**Uncharacterized protein (Babam1), Cavia porcellus**

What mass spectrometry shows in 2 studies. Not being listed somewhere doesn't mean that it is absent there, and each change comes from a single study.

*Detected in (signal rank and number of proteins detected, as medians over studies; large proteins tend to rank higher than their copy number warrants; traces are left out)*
• sclera  #3100 of 6100 (1 study)
• choroid  #3400 of 6700 (1 study)
• retina  #3700 of 6600 (1 study)

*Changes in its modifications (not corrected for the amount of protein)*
• S52 phosphorylation (XP_013001970.1): left ventricle free wall of guinea pig hearts; aortic constriction plus isoproterenol heart failure vs sham control: 1.5-fold higher (n=4)